== Mus musculus Cysteine-rich secretory protein 2 (Crisp2) [P16563] ==

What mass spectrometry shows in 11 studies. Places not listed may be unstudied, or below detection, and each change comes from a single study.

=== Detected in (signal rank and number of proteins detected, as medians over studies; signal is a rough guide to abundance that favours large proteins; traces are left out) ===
- testis [no. 1200 of 5200 (5 studies, 950 to 2300)]
- round spermatids [no. 1400 of 5200 (1 study)]
- sperm [no. 1300 of 4200 (3 studies, 340 to 1800)]

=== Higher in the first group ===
- Tmem232 knockout vs wild type [sperm from the cauda epididymis of 8-week-old male mice]: 3.9x (n=3)

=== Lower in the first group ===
- NHWD870 (4 mg/kg, 3 weeks) vs untreated [testis of six-week-old male C57 mice]: 1.5x (n=3)